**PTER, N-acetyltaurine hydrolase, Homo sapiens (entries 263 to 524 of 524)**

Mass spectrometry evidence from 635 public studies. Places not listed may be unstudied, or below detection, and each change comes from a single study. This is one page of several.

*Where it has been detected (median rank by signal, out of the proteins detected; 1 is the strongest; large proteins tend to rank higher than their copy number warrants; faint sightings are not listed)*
  pancreatic tumor  #3700 of 8200 (2 studies, 2800 to 4600)
  cancer cell lines  #3400 of 6900 (2 studies, 2100 to 4700)
  SW480 cells  #3400 of 6900 (7 studies, 1900 to 3900)
  SET-2 cells  #3200 of 5900 (1 study)
  mesenchymal stem cells  #3400 of 6900 (2 studies, 2800 to 4000)
  HFFF-TERT fibroblasts (Homo sapiens with human cytomegalovirus)  #3100 of 5800 (1 study)
  HaCaT cells  #3800 of 8400 (3 studies, 2500 to 3800)
  SK-OV-3 cells  #2900 of 4900 (1 study)
  HEK293T cells  #3300 of 6300 (24 studies, middle half 2600 to 3900)
  colon organoids  #3000 of 5400 (2 studies, 1900 to 4200)
  MM.1S cells  #3500 of 7000 (3 studies, 2000 to 4800)
  A549 cells (Homo sapiens with Influenza B virus)  #3000 of 5300 (1 study)
  BT40 cells  #2800 of 4600 (1 study)
  SUM159PT cells  #3200 of 6000 (2 studies, 2400 to 4000)
  SK-MEL-28 cells  #4400 of 11000 (1 study)
  PL-21 cells  #3200 of 5700 (1 study)
  KMS-34 cells  #2900 of 4700 (1 study)
  ovarian clear cell carcinoma cells  #3300 of 6100 (1 study)
  HEK293 cells  #3600 of 7100 (27 studies, middle half 2400 to 4400)
  TT cells  #3800 of 8100 (1 study)
  HD-MB03 cells  #2800 of 4300 (2 studies, 2400 to 3200)
  Hep3B2.1-7 cells  #3500 of 6600 (1 study)
  LP-1 cells  #3900 of 8100 (1 study)
  blood neutrophils  #2700 of 4000 (3 studies, 1700 to 2800)
  Huh7 cells (Homo sapiens with Severe acute respiratory syndrome coronavirus 2)  #3300 of 5900 (2 studies, 1900 to 4700)
  iPSC-derived retinal pigment epithelium  #3800 of 7600 (1 study)
  transplanted colon organoids  #3000 of 4700 (1 study)
  BeWo b30 cells  #2800 of 4000 (1 study)
  colon cancer cells  #3400 of 6100 (1 study)
  CD34+ bone marrow cells  #2800 of 4100 (1 study)
  T24 cells  #3800 of 7700 (2 studies, 3700 to 4000)
  PC-3 cells  #3700 of 7200 (6 studies, 2100 to 5300)
  gastric cancer cell lines  #3800 of 7500 (1 study)
  DU145 cells  #3400 of 6200 (2 studies, 2600 to 4300)
  keratinocytes  #2800 of 4200 (1 study)
  BT-474 cells  #3400 of 6100 (3 studies, 850 to 3800)
  embryoid bodies  #4300 of 9500 (1 study)
  soleus muscle  #3000 of 4700 (2 studies, 2000 to 4000)
  KM12 cells  #3300 of 5500 (2 studies, 2400 to 4100)
  T47D cells  #2800 of 4100 (2 studies, 1800 to 3900)
  Huh7 cells  #3900 of 7600 (7 studies, 3300 to 4800)
  U2OS cells  #3700 of 7000 (10 studies, middle half 2600 to 4300)
  BLM cells  #3900 of 7700 (1 study)
  HUVEC-CS cells  #3500 of 5900 (1 study)
  NCI-H660 cells  #4400 of 9500 (1 study)
  IGROV1 cells  #3200 of 5200 (1 study)
  HCCLM3 cells  #3500 of 5800 (1 study)
  HFFF-TERT fibroblasts (Homo sapiens with Human betaherpesvirus 5)  #3800 of 7000 (2 studies, 3600 to 4000)
  LS174T cells  #3100 of 4700 (2 studies, 2100 to 4100)
  nasal epithelium ALI culture (Homo sapiens with Severe acute respiratory syndrome coronavirus 2)  #3000 of 4300 (1 study)
  head and neck squamous cell carcinoma tumor  #4400 of 9200 (1 study)
  WM239A cells  #3900 of 7200 (1 study)
  skin organoid epidermis  #3900 of 7100 (1 study)
  NCI-H23 cells  #3600 of 6100 (2 studies, 1800 to 5400)
  iPSC-derived macrophages  #3400 of 5300 (3 studies, 2300 to 5000)
  frontal cortex  #3500 of 5500 (2 studies, 2800 to 4100)
  SW1990 cells  #3900 of 7000 (1 study)
  HaCaT cells (Homo sapiens with Human alphaherpesvirus 1)  #3600 of 5800 (1 study)
  SEM cells  #4200 of 8100 (1 study)
  adrenal gland  #3900 of 6900 (2 studies, 3500 to 4300)
  skull  #3400 of 5100 (1 study)
  293T cells  #4100 of 7600 (1 study)
  293T cells (Homo sapiens with Severe acute respiratory syndrome coronavirus 2)  #4100 of 7600 (1 study)
  Mono-Mac-6 cells  #3700 of 6000 (1 study)
  iPSC-derived cardiomyocytes  #4400 of 8600 (2 studies, 3500 to 5400)
  MCF-7 cells  #4200 of 7900 (6 studies, 2500 to 5000)
  dermal microvascular endothelial cells  #3900 of 6700 (2 studies, 3700 to 4100)
  EOL-1 cells  #3700 of 5900 (1 study)
  HCT-15 cells  #3700 of 5900 (2 studies, 3400 to 3900)
  MM6 cells  #3700 of 5900 (1 study)
  iPSC-derived myoblasts  #3700 of 5700 (1 study)
  QBI-293 cells  #4100 of 7000 (1 study)
  vertebra bone marrow  #3600 of 5400 (1 study)
  vertebra  #3700 of 5700 (1 study)
  HepG2 cells  #4400 of 8200 (5 studies, 4200 to 5900)
  UT-7 cells  #3800 of 5900 (1 study)
  peripheral blood AML blasts  #3700 of 5500 (1 study)
  fibroblasts (Homo sapiens with human cytomegalovirus)  #4000 of 6600 (1 study)
  NB4 cells  #3800 of 6000 (1 study)
  hippocampus  #3600 of 5300 (1 study)
  U-87 MG cells  #4300 of 7400 (1 study)
  MEG-01 cells  #4300 of 7300 (2 studies)
  PANC-1 cells  #4200 of 6800 (2 studies, 2900 to 5400)
  cultured adipocytes  #3900 of 6000 (1 study)
  SW1463 cells  #4700 of 8600 (1 study)
  embryonic stem cells  #4600 of 8100 (2 studies, 4300 to 4900)
  proximal tubular epithelial cells  #4100 of 6400 (1 study)
  DKFZ-BT66 cells  #3800 of 5700 (1 study)
  induced pluripotent stem cells  #4600 of 7900 (3 studies, 3600 to 5400)
  pelvis  #3800 of 5400 (1 study)
  skin fibroblasts  #4200 of 6700 (2 studies, 3000 to 5500)
  cerebral organoids  #4000 of 6100 (1 study)
  JJN-3 cells  #4800 of 8400 (1 study)
  EBC-1 cells  #4400 of 7100 (1 study)
  granulosa cells  #3900 of 5700 (1 study)
  PLB-985 cells  #4000 of 5900 (1 study)
  NCI-H292 cells  #4100 of 6000 (1 study)
  GAMG cells  #4300 of 6600 (1 study)
  liver sinusoidal endothelial cells  #4400 of 6800 (1 study)
  organotypic epidermis  #4400 of 6700 (1 study)
  DAOY cells  #4500 of 7000 (1 study)
  osteosarcoma cells  #4600 of 7100 (1 study)
  SU.86.86 cells  #4800 of 7900 (1 study)
  foreskin fibroblasts  #4600 of 7200 (1 study)
  T-REx-293 cells  #5200 of 8900 (1 study)
  KM12SM cells  #4500 of 6700 (1 study)
  NCI-H1975 cells  #4900 of 7900 (1 study)
  HFFF2 cells (Homo sapiens with Human betaherpesvirus 5)  #4600 of 6800 (1 study)
  lymphoma cell lines  #5300 of 9100 (1 study)
  MelJuSo cells  #4600 of 6700 (1 study)
  fibroblasts (Homo sapiens with Murine respirovirus)  #4800 of 7300 (1 study)
  KBM-7 cells  #4900 of 7500 (1 study)
  PSN1 cells  #5400 of 8900 (1 study)
  fibroblasts  #4700 of 6800 (3 studies, 3200 to 4900)
  A375 cells  #5100 of 8000 (4 studies, 2300 to 5800)
  osteoblasts  #4800 of 7100 (1 study)
  bone marrow mesenchymal stem cells  #4800 of 7100 (1 study)
  metastatic pancreatic ductal adenocarcinoma tumor  #4800 of 7000 (1 study)
  KYSE-270 cells  #5200 of 8300 (1 study)
  GSC456 glioblastoma stem cells  #4900 of 7000 (1 study)
  lentoid bodies  #5500 of 8700 (1 study)
  LPS141 cells  #5400 of 8200 (1 study)
  D283 Med cells  #5800 of 9600 (1 study)
  COR-L24 cells  #5700 of 8500 (1 study)
  MDA-MB-468 cells  #6500 of 11000 (1 study)
  BT-20 cells  #5700 of 8100 (1 study)

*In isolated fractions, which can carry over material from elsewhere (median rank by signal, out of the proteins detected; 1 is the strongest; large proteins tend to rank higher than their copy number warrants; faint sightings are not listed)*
  MHCCLM3 cells, extracellular vesicles  #330 of 1500 (1 study)
  retina, lysis buffer extract  #630 of 4400 (1 study)
  MHCC97L cells, extracellular vesicles  #420 of 1500 (1 study)
  MDA-MB-231 cells, culture medium  #660 of 3000 (1 study)
  LS1034 cells, culture medium  #1300 of 5700 (1 study)
  A549 cells, late endosomes (Homo sapiens with Influenza A virus)  #2100 of 7200 (1 study)

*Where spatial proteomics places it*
  cytosol  NCI-H2009 cells, Flp-In 293 cells, U2OS cells, HEK293 cells, SGBS adipocytes, A549 cells

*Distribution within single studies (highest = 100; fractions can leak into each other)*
  haematopoietic and lymphoid cancer cell lines 100, kidney cancer cell lines 72, large intestine cancer cell lines 59, biliary tract cancer cell lines 58, down to central nervous system cancer cell lines 7
  HCC70 cells 100, HCC1937 cells 47, HCC1569 cells 43, HCC1187 cells 28, down to SK-BR-3 cells 17
  HCC1937 cells 100, MDA-MB-231 cells 93, HCC1599 cells 71, HCC2157 cells 52, down to BT-549 cells 41
  hepatocytes 100, Kupffer cells 21, hepatic stellate cells 11, liver sinusoidal endothelial cells 10
  Caki-1 cells 100, ACHN cells 56, Caki-2 cells 52, A-498 cells 14
  RS4;11 cells 100, HEL92.1.7 cells 99, MOLM-13 cells 94, MM1 cells 91, down to SD-1 cells 12
  RPMI-7951 cells 100, SK-MEL-1 cells 84, A375 cells 51, SK-MEL-3 cells 48, down to SH-4 cells 4
  COG-LL-394h cells 100, Kasumi-10 cells 97, TANOUE cells 76, COG-LL-355h cells 73, down to CCRF-HSB-2 cells 27
  TT cells 100, SU.86.86 cells 47, COR-L24 cells 36, KYSE-270 cells 35
  Jurkat cells 100, HEK293T cells 61, CAL-33 cells 13, SK-N-AS cells 13
  HCT116 cells 100, HEK293T cells 68, U2OS cells 61, RPE1 cells 9
  PLC/PRF/5 cells 100, HuH-6 cells 40, HuH-1 cells 35, SNU-182 cells 29, down to PH5CH hepatocytes 5
  SK-MEL-2 cells 100, K562 cells 98, A431 cells 80, Jurkat cells 69, down to MCF7 cells 8
  AsPC-1 cells 100, MIA PaCa-2 cells 76, PANC-1 cells 33, HPAC cells 33, down to SW1990 cells 18
  RKO cells 100, LNCaP cells 30, HEK293 cells 26, K562 cells 25, down to GAMG cells 1
  PLC/PRF/5 cells 100, Huh-6 cells 40, HuH-1 cells 36, SNU-182 cells 29, down to PH5CM-LTb1 cells 5
  NCI-H23 cells culture medium 100, NCI-H1437 cells culture medium 99, NCI-H1975 cells culture medium 36
  ES-2 cells 100, A2780 cells 84, KURAMOCHI cells 68, CaOV3 cells 61, down to JHOC-5 cells 33
  K562 cells 100, NOMO-1 cells 78, MOLM-16 cells 43

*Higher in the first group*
  human A549 lung adenocarcinoma cells pre-treated with interferon alpha | RTCB knockout vs non-targeting control, both pre-treated with interferon alpha | 1.6x (n=4)
  human Calu-3 cells | SARS-CoV-2 infection (24 h) vs mock | 2.2x (n=3)
  human CD4+ T cells infected in vitro with wild-type HIV-1 | tazemetostat vs DMSO, wild-type HIV-1 infection | 1.5x (n=6)
  normal human dermal fibroblasts cultured in vitro | conversion into adipocyte-like cells vs non-converted fibroblasts | 16x (n=6)
  embryoid bodies differentiated from human HS980 embryonic stem cells vs human HS980 embryonic stem cells | embryoid body differentiation vs undifferentiated stem cells | 1.7x (n=3)
  esophageal biopsies from humans | Barrett's esophagus vs normal esophagus | 2.2x (n=5)
  frontal cortex tissue homogenates from human donors | Alzheimer's disease (Braak 4-6) vs non-demented controls (Braak 0-3) | 1.6x (n=30)
  frontal cortex tissue homogenates from human donors | cerebral amyloid angiopathy vs non-demented controls (Braak 0-3) | 1.8x (n=5)
  human HCT116 colorectal cancer cells | miR-497-5p mimic vs negative control mimic | 1.5x (n=3)
  human HEK293 cells grown on galactose medium | HA-tagged Orf9b expression vs mock, in TOM70 knockdown cells | quantified only in KD Orf9b (n=4)
  human HEK293 cells | MFN2 knockout vs wild type | 1.6x (n=5)
  human HEK293 cells | COX6B1 knockout vs wild type | 1.7x (n=3)
  human HEK293 cells | ATP5F1B knockout vs wild type | 1.9x (n=3)
  human HEK293 wild-type cells | hypoxia (1% O2, 1 week) vs normoxia (21% O2) | 1.9x (n=3)
  human HEK cells with inducible His-tagged SPG7 | doxycycline-induced SPG7 E409Q vs uninduced (DMSO) | 1.9x (n=5)
  human HEK293T cells | NDUFA8 knockout vs wild type | 1.5x (n=3)
  immature hepatocytes (day 16 of differentiation) derived from human embryonic stem cells | HNF4A DNA-binding domain deletion vs wild type, at day 16 | 2.7x (n=4)
  human HT29 colorectal cancer cells | PHD2 and GSTP1 double knockout vs control | 1.6x (n=3)
  proliferative early-passage human IMR90 lung fibroblasts | serum starvation (0.01% FBS, 1 day) vs complete medium | quantified only in Starvation (n=3)
  H9 human embryonic stem cells differentiating into induced neurons by NGN2 induction | day 2 vs day 0 of neuronal differentiation | 1.4x (n=2)
  H9 human embryonic stem cells differentiating into induced neurons by NGN2 induction | day 4 vs day 0 of neuronal differentiation | 1.6x (n=2)
  H9 human embryonic stem cells differentiating into induced neurons by NGN2 induction | day 6 vs day 0 of neuronal differentiation | 1.6x (n=2)
  H9 human embryonic stem cells differentiating into induced neurons by NGN2 induction | day 8 vs day 0 of neuronal differentiation | 1.4x (n=2)
  human iPSC-derived cardiomyocytes | day 60 vs day 5 of maturation, wild type | 2.3x (n=3)
  human iPSC-derived cardiomyocytes | day 60 vs day 5 of maturation, cTnC D65A mutant | 2.4x (n=3)
  human induced pluripotent stem cells differentiated into keratinocytes in culture | day 17 of differentiation vs day 0 | 3.3x (n=5)
  human jejunal enteroids derived from adult stem cells | apical-out suspension culture vs Matrigel culture, both in differentiation medium for 6 days | 2.2x (n=4)
  human LNCaP cells grown in charcoal-stripped serum medium | 10 nM R1881 vs ethanol vehicle | 1.6x (n=3)
  human MDA-MB-231 breast cancer cells | palbociclib (7 days) vs DMSO, serum-free medium for the last 24 h | 1.3x (n=3)
  serum-free culture medium of human MDA-MB-231 breast cancer cells | palbociclib (7 days) vs DMSO | 1.3x (n=3)
  human MDA-MB-231 triple-negative breast cancer cells | radioresistant vs parental (radiosensitive) | 2.4x (n=3)
  extracellular vesicles secreted by human MOLM-14 acute myeloid leukemia cells | 10 nM crenolanib plus 50 nM HPI-1 vs DMSO control | 1.4x (n=3)
  monocyte-derived myeloid cells from healthy human blood donors | CAF-induced MDSC vs immature dendritic cells | 1.7x (n=3)
  human PANC-1 pancreatic cancer cells | RMC-7977 (168 h) vs DMSO | 1.6x (n=3)
  human PaTu-8902 pancreatic cancer cells | 5 uM brequinar (7 days) vs DMSO | 1.5x (n=3)
  human PC-3 prostate cancer cells | β-boswellic acid (50 µM, 48 h) vs untreated | 1.6x (n=3)
  human ReNcell neural stem cells differentiated into neurons | day 3 vs day 0 of neuronal induction, 2D culture | 1.5x (n=2)
  human ReNcell neural stem cells differentiated into neurons | day 8 vs day 0 of neuronal induction, 2D culture | 1.9x (n=2)
  human ReNcell neural stem cells differentiated into neurons | day 18 vs day 0 of neuronal induction, 2D culture | 1.9x (n=2)
  in vitro differentiated human SGBS adipocytes | 10 µM TBBPA vs DMSO (4 days) | 1.7x (n=4)
  in vitro differentiated human SGBS adipocytes | 10 µM TBBPA vs DMSO (8 days) | 2.3x (n=4)
  in vitro differentiated human SGBS adipocytes | 10 µM TCBPA vs DMSO (8 days) | 2.4x (n=4)
  vastus lateralis skeletal muscle of adult women | long-term endurance training vs untrained, in women | 1.3x (n=8)
  formalin-fixed paraffin-embedded soft tissue sarcoma tumours from patients | leiomyosarcoma vs undifferentiated pleomorphic sarcoma | 2.5x (n=10)
  human SW1222 colorectal cancer cells | hypoxia vs normoxia, both at pH 7.4 | 1.9x (n=3)
  human SW620 colorectal adenocarcinoma cells vs human SW480 colorectal adenocarcinoma cells | SW620 vs SW480 cells | 1.3x (n=3)
  human naive pluripotent stem cells differentiated in 2D culture toward trophectoderm | 2% DMSO vs N2B27 medium without DMSO | 1.7x

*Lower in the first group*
  primary B cells isolated from human peripheral blood and cultured | EBV infection (2 days) vs uninfected | 1.7x (n=3)
  primary B cells isolated from human peripheral blood and cultured | EBV infection (4 days) vs uninfected | 2.4x (n=3)
  primary B cells isolated from human peripheral blood and cultured | EBV infection (7 days) vs uninfected | 2.3x (n=3)
  primary B cells isolated from human peripheral blood and cultured | EBV infection (14 days) vs uninfected | 2x (n=3)
  primary B cells isolated from human peripheral blood and cultured | EBV infection (28 days) vs uninfected | 2x (n=3)
  primary chronic lymphocytic leukemia B cells from peripheral blood of patients, cultured ex vivo | 96 h after BCR stimulation vs before stimulation | 1.8x (n=6)
  10-week cortical organoids differentiated from human induced pluripotent stem cells vs human induced pluripotent stem cells (UCLiOO017-A-1 line) | cortical organoids (IDMA medium) vs undifferentiated iPSCs | quantified only in iPSC (n=3)
  embryoid bodies differentiated from human hi12 iPSCs vs human hi12 induced pluripotent stem cells | embryoid bodies vs iPSCs | 1.8x (n=3)
  pan-cytokeratin-positive keratinocytes laser-microdissected from FFPE skin biopsies of people | toxic epidermal necrolysis vs healthy skin | 2.1x (n=5)
  human HEK293T cells | chronic heat stress 39 °C for 4 days vs 37 °C, wild type | 2x (n=3)
  human HEK293T cells | MG132 vs DMSO in cysteine-free medium | 1.6x (n=4)
  human HEK293T cells | MLN4924 vs DMSO in cysteine-free medium | 1.9x (n=4)
  human hematopoietic stem cells cultured ex vivo | day 11 vs day 7 of culture | quantified only in Day 7 (n=4)
  human Huh7 hepatoma cells | MERS-CoV infection (24 h) vs mock | 1.4x (n=3)
  human hiPSC-derived Ngn2-induced neurons vs human hiPSCs | Ngn2-induced neurons (18 days) vs hiPSCs | 8.6x (n=2)
  human iPSC-derived cells carrying doxycycline-inducible NGN2, cultured feeder-free | day 14 of neuronal induction vs undifferentiated iPSCs | 2.1x (n=3)
  human induced pluripotent stem cells 201B7 vs human dermal fibroblasts HDF1388 in culture | iPSC 201B7 vs parental dermal fibroblasts | 1.8x (n=3)
  infrarenal abdominal aorta tissue from human adults | aneurysm tissue without thrombus vs control aorta | 2x (n=5)
  laser-microdissected inner epidermis (excluding stratum corneum) of human skin biopsies | lesional vs non-lesional skin of psoriasis patients | 1.9x (n=8)
  laser-microdissected inner epidermis (excluding stratum corneum) of human skin biopsies | lesional psoriasis skin vs healthy control skin | 2x (n=8)
  human induced pluripotent stem cells differentiated into keratinocytes in culture | passage 0 vs day 17 of differentiation | 2.1x (n=5)
  human Ff-I01 iPSCs differentiated into hepatocyte-like cells in 2D culture | day 4 of differentiation vs day 0 iPSCs | 2x (n=2)
  human Ff-I01 iPSCs differentiated into hepatocyte-like cells in 2D culture | day 7 of differentiation vs day 0 iPSCs | 2.3x (n=3)
  human Ff-I01 iPSCs differentiated into hepatocyte-like cells in 2D culture | day 9 of differentiation vs day 0 iPSCs | 2x (n=3)
  human Ff-I01 iPSCs differentiated into hepatocyte-like cells in 2D culture | day 11 of differentiation vs day 0 iPSCs | 2.2x (n=3)
  adjacent non-tumour kidney tissue from patients with chromophobe renal cell carcinoma | chromophobe renal cell carcinoma tumour vs adjacent healthy kidney tissue | 2.3x (n=10)
  liver tissue from patients with hepatocellular carcinoma | hepatocellular carcinoma tumor vs adjacent non-tumor tissue | 3x (n=124)
  liver tissue of hepatocellular carcinoma patients | hepatocellular carcinoma tumor vs matched adjacent non-tumor tissue | 1.9x (n=8)
  immune cell-depleted cell pellets (tumor, hepatocyte and stromal cells) from liver tissue of patients with hepatocellular carcinoma | hepatocellular carcinoma tumor vs adjacent non-tumorous liver | 2.4x (n=29)
  human LNCaP prostate cancer cells vs human RWPE-1 benign prostate epithelial cells | LNCaP prostate cancer cells vs benign RWPE-1 cells, both in MEM | 1.6x (n=3)
  early-stage non-small cell lung cancer tumours | squamous cell carcinoma vs adenocarcinoma | 1.5x (n=32)
  early-stage non-small cell lung cancer tumours | large cell neuroendocrine carcinoma vs adenocarcinoma | 1.3x (n=10)
  monocyte-derived myeloid cells from healthy human blood donors vs monocytes from healthy human blood donors | M1 macrophages vs monocytes | 2.2x (n=3)
  human MCF10A cells | TGF-β1 (10 days) vs untreated | 1.4x (n=2)
  formalin-fixed paraffin-embedded pancreas tissue from people | acinar cell carcinoma vs normal | 1.5x (n=9)
  formalin-fixed paraffin-embedded pancreas tissue from people | pancreatoblastoma vs normal | 2.1x (n=9)
  formalin-fixed paraffin-embedded pancreas tissue from people | pancreatic ductal adenocarcinoma vs normal | 2.2x (n=9)
  human PaTu-8988T pancreatic cancer cells | 5 uM brequinar (24 h) vs DMSO | 1.3x (n=3)
  laser-microdissected cells from formalin-fixed prostate tissue of a patient with signet ring cell carcinoma | signet ring carcinoma cells vs non-cancerous epithelial cells | 1.9x (n=3)
  human induced pluripotent stem cell-derived retinal pigment epithelium monolayers | 48 h after enzymatic dissociation vs undissociated monolayer | 1.4x (n=3)
  right ventricular myocardium of human hearts | HFrEF without right ventricular dysfunction vs non-failing donor hearts | 1.6x (n=10)
  right ventricular myocardium of human hearts | HFrEF with right ventricular dysfunction vs non-failing donor hearts | 2.1x (n=10)
  full-thickness skin biopsies from leg wounds of healthy older adults | 7 days after wounding vs 1 day after wounding | 1.6x (n=14)
  culture supernatant of human U937 cells | TNF plus Smac mimetic plus IDN-6556 (7 h) vs untreated | 2.1x (n=4)
  human UM-Chor1 chordoma cells expressing Cas9 | TBXT-inhibiting DARPin D4 vs control DARPin E3_5, both with non-targeting sgRNA | 2.1x (n=3)
  human UM-Chor1 chordoma cells expressing Cas9 | TBXT-inhibiting DARPin D4 vs control DARPin E3_5, both with IGFBP3 knockout | 1.6x (n=3)

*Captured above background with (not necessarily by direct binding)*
  APEX2 proximity-labelling streptavidin pull-downs from human HEK293 Flp-In T-REx cells | APEX2-ULK1 vs APEX2 alone, both with FIP200 siRNA | 2.4x (n=3)
  Strep-Tactin pull-downs from human HEK293T cells | AKAP2 pull-down vs empty vector pull-down | 2.1x (n=3)

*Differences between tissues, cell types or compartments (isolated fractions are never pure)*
  Homo sapiens A549 cells | late vs early endosomes, infected without amphotericin B | 3.1x higher (n=3)
  Homo sapiens | primary adipocytes vs stromal vascular fraction | 1.5x higher (n=7)
  extracellular vesicles isolated by density gradient from postmortem brain tissue of individuals with Alzheimer's disease | density fraction 4 (endo-lysosomal-enriched EVs) vs fraction 1 (plasma membrane-enriched EVs) | 2.7x lower (n=8)
  extracellular vesicles isolated by density gradient from postmortem brain tissue of individuals with Alzheimer's disease | density fraction 8 vs fraction 1 | 19x lower (n=5)
  Homo sapiens culture medium | CAF secretome vs colorectal cancer cell secretome | 1.8x lower (n=9)
  Homo sapiens | cancer-associated fibroblasts vs cancer cell lines | 3.4x lower (n=3)
  Homo sapiens CD4+ T cells | nucleus vs cytosol, resting cells | 6.1x lower (n=3)
  Homo sapiens CD4+ T cells | membrane/organelle fraction vs cytosol, resting cells | 3.4x lower (n=3)
  Homo sapiens | hepatic stellate cells vs hepatocytes | 8.8x lower (n=3)
  Homo sapiens | KURAMOCHI vs OVSAHO cells | 2.5x higher (n=6)
  Homo sapiens | KURAMOCHI vs NIHOVCAR3 cells | quantified only in KURAMOCHI (n=6)
  Homo sapiens | liver sinusoidal endothelial cells vs hepatocytes | 9.4x lower (n=3)
  Homo sapiens | monocytes vs CD8+ T cells | 2.4x lower (n=4)
  Homo sapiens | islets vs exocrine tissue, non-pregnant | 2x lower (n=6)
  Homo sapiens | whole adipose tissue vs stromal vascular fraction | 1.6x higher (n=7)